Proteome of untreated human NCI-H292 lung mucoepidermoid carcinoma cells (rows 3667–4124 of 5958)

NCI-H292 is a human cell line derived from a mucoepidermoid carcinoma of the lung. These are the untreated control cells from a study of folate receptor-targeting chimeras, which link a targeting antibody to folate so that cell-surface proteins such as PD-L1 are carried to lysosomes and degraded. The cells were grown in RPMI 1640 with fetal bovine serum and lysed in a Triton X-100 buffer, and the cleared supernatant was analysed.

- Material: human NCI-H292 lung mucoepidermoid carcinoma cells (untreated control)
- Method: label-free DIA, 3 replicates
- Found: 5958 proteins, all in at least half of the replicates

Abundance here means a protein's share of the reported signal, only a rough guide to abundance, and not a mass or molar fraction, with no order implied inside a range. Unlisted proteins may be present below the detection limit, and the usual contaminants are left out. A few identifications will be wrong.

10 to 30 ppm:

- AASDHPPT
- ABCC1
- ABCG2
- ABHD17C
- ACOT1
- ACOX3
- ACYP1
- AFDN
- AFTPH
- AGPAT1
- AGTRAP
- AHCTF1
- AKAP9
- AKT1
- ALAD
- ALG2
- ALOX5
- ANAPC4
- ANKHD1
- ANKLE2
- ANKS1A
- ANKZF1
- AP3S2
- APOBEC3C
- ARAP1
- ARHGAP17
- ARMT1
- ASMTL
- ATAD2
- ATG7
- ATN1
- ATP2B4
- ATP6AP1
- AVEN
- BABAM1
- BAP1
- BAZ1A
- BCKDHB
- BCL9L
- BNIP1
- BOD1L1
- BTRC
- C17orf75
- CALM1/CALM2/CALM3
- CASC3
- CBLL1
- CBX8
- CC2D1B
- CCDC12
- CCNL1
- CCNT1
- CCS
- CCZ1B/CCZ1
- CD274
- CDC20
- CDC27
- CDC40
- CDC42BPB
- CDC42BPG
- CDC42EP4
- CDH2
- CDKN2AIP
- CDS1
- CEP112
- CEP170B
- CETN2
- CHAF1A
- CHAMP1
- CHD1
- CHMP6
- CHTF18
- CLASP2
- CLCN2
- CNNM3
- COG3
- COG4
- COMMD10
- COMMD3
- COQ5
- COQ7
- CPNE2
- CPPED1
- CRBN
- CRTAP
- CRYZL1
- CST3
- DCAF11
- DCAF7
- DDR1
- DDX41
- DDX49
- DDX51
- DHX16
- DHX38
- DIMT1
- DIP2A
- DIS3L2
- DLGAP4
- DNAAF10
- DNASE2
- DNMT1
- DOCK1
- DPH2
- DSG3
- DTX3L
- DUSP11
- DYNLRB1
- DYNLT3
- DYRK1A
- EED
- EGLN1
- EHBP1L1
- EHMT2
- EIF1AD
- ELP2
- EMC3
- EOGT
- EPM2AIP1
- EPN2
- EPS15L1
- EPS8L1
- ERBB2
- ERF
- ETFDH
- ETV6
- EXD2
- FADS1
- FAM184B
- FAM210A
- FANCD2
- FANCI
- FBN1
- FBXO30
- FECH
- FGD3
- FLVCR1
- FLYWCH2
- FN1
- FNTA
- FOCAD
- FPGS
- FZD2
- GALM
- GATD1
- GCA
- GEMIN6
- GLMN
- GLTP
- GMPPA
- GNA13
- GPALPP1
- GPT2
- GRAMD4
- GRHL2
- GTF2B
- GTF2E1
- GTF2H1
- GTF2H2
- GTF2H4
- GTF3C3
- GTPBP10
- HACL1
- HDAC7
- HDDC2
- HDDC3
- HIF1AN
- HIP1R
- HMCES
- HOMER3
- HOMEZ
- HS2ST1
- IBA57
- IBTK
- IFI35
- IFIT3
- IMP4
- INTS1
- INTS2
- ITFG1
- ITSN1
- ITSN2
- KCMF1
- KCNN4
- KDSR
- KIF3B
- KIFC3
- KLHDC4
- KMT2D
- KRR1
- LACTB
- LAMB2
- LAMTOR3
- LARP7
- LEMD3
- LIMD1
- LMAN2L
- LRATD2
- LRCH3
- LRRC8A
- LRRFIP2
- LRWD1
- LSG1
- LTN1
- LYPLA1
- LYPLAL1
- MAK16
- MAP1S
- MAP2K6
- MAP2K7
- MARS2
- MBD3
- MCM3AP
- MDC1
- MED16
- MET
- METTL13
- METTL2B
- METTL3
- MFN2
- MGAT2
- MICALL1
- MICU2
- MINDY3
- MMTAG2
- MPI
- MRPL17
- MRPL27
- MRPL28
- MRPL34
- MRTFB
- MTARC2
- MTIF2
- MVB12A
- MZT2B/MZT2A
- NAA35
- NAA40
- NARS2
- NCKIPSD
- NCOR1
- NDUFA11
- NEDD1
- NFIA
- NFKBIB
- NFYC
- NIPBL
- NIPSNAP3A
- NIT1
- NOP9
- NR2F6
- NRM
- NSL1
- NT5C3B
- NT5DC3
- NUDT16L1
- NUF2
- NUP58
- NVL
- OLR1
- OPLAH
- OPTN
- ORC3
- OTUD4
- P3H1
- P4HA2
- P4HTM
- PAXBP1
- PAXIP1
- PBRM1
- PCF11
- PCM1
- PDCD11
- PDCD2L
- PEX16
- PEX3
- PHC3
- PHKA2
- PHKB
- PHLDB2
- PHRF1
- PIGU
- PIK3C2B
- PIK3C3
- PIK3R2
- PIK3R4
- PKP4
- PLXNA2
- PLXNB1
- PMS2
- PMVK
- PNPLA2
- PNPO
- POLA2
- POLR2L
- POLR3A
- POM121C/POM121
- POMGNT1
- POU2F1
- PPFIA2/PPFIA1
- PPP1R11
- PPT2
- PRPF38B
- PTER
- PTP4A2/PTP4A1
- PTPN13
- PTPRA
- PTPRK
- PUM2
- PUS1
- PYGO2
- QRSL1
- RAB23
- RAB27A
- RABAC1
- RABGEF1
- RACGAP1
- RASGRF1
- RBFOX2
- RBM27
- RBM33
- RBM45
- RBMS1
- RCC1L
- RDH14
- RETREG2
- RHBDD2
- RHOD
- RILPL1
- RINT1
- RIPK1
- RNASEH1
- RNF113A
- RNF126
- RNGTT
- RPTOR
- RRAGC
- RTRAF
- RWDD4
- SBNO1
- SCLY
- SDCBP
- SDF2L1
- SDHC
- SDSL
- SELENOI
- SF3B4
- SF3B5
- SFXN2
- SHCBP1
- SIGMAR1
- SIRT5
- SLC25A46
- SLC26A2
- SLC35E1
- SLC38A2
- SLFN5
- SMARCA2/SMARCA4
- SMC6
- SMG9
- SNX18
- SNX9
- SPAST
- SPINT1
- SPTBN5
- SRI
- STAT5B
- STX12
- STX6
- SUN2
- SURF6
- SVIL
- SYK
- SYVN1
- TAB1
- TACC1/TACC2
- TBC1D10A
- TBC1D13
- TBC1D4
- TBCE
- TBK1
- TDRKH
- TERF2IP
- TEX264
- TGOLN2
- THNSL1
- THOC1
- TIA1
- TLR3
- TMA16
- TMED1
- TMEM106B
- TMEM14C
- TMEM259
- TMX4
- TOLLIP
- TOR4A
- TRADD
- TRAF2
- TRAF4
- TRAPPC11
- TRIM22
- TRIM24
- TRIM47
- TRIP11
- TRIP4
- TRMT11
- TRMT2A
- TRPT1
- TTC27
- TTC4
- UBAC1
- UBASH3B
- UBE2S
- UBE2V2
- UBTD1
- UEVLD
- UNC119B
- URB1
- URB2
- URGCP
- USP11
- USP19
- USP28
- USP43
- UXS1
- VAMP7
- VPS13C
- VPS25
- VPS26C
- VPS28
- VPS39
- VRK1
- VTI1B
- WARS2
- WASH6P
- WASHC5
- WDR11
- WDR13
- WDR26
- WDR4
- WDR46
- WDR48
- WDR6
- WIPF2
- XAB2
- XPA
- XPNPEP3
- XPO4
- XPO6
- XRCC4
- YTHDF2
- ZDHHC3
- ZDHHC5
- ZFYVE19
- ZNF330
- ZNF598
- ZNF687
- ZNF830
- ZPR1